Tumor Susceptibility Gene homolog (tsg-101) in Caenorhabditis elegans

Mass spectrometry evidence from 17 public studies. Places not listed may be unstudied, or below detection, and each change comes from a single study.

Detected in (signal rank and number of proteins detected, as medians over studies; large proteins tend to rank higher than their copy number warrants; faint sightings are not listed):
- young adult: rank 1800 of 5200 (2 studies, 750 to 2900)
- whole body: rank 2300 of 5100 (4 studies, 1400 to 3200)
- dauer larva: rank 1800 of 3100 (1 study)
- whole organism: rank 2100 of 3800 (5 studies, 1700 to 2300)
- whole animal: rank 2400 of 5000 (3 studies, 1800 to 3100)

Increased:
- day 6 vs day 0, wild type, in insoluble protein aggregates from Caenorhabditis elegans: 1.8x (n=3)

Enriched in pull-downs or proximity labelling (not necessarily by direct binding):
- TurboID::PRG-1 pull-down vs TurboID::PIE-1 3'UTR control, in TurboID proximity-labelling pull-downs from adult Caenorhabditis elegans: 4.1x (n=3)